== Alpha-mannosidase (LManVI) in Drosophila melanogaster ==

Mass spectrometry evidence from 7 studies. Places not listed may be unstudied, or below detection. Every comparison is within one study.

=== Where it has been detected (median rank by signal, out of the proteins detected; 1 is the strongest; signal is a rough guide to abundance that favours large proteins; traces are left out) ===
- midgut: no. 62 of 1400 (2 studies, 58 to 65)
- whole body: no. 490 of 4300 (2 studies, 480 to 500)
- larva: no. 660 of 5100 (2 studies, 190 to 1100)
- prepupa: no. 1900 of 6900 (1 study)

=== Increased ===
- whole third instar Drosophila melanogaster larvae | heterozygous dilp1 mutation vs mtDNA mutator alone | 2.1× (n=4)

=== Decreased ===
- dissected guts of adult male Drosophila melanogaster | P. entomophila infection (6 h) vs uninfected | 2.1× (n=5)
- dissected guts of adult male Drosophila melanogaster | P. entomophila infection (16 h) vs uninfected | 3.8× (n=5)
- dissected guts of adult female Drosophila melanogaster | P. entomophila infection (16 h) vs uninfected | 8.4× (n=5)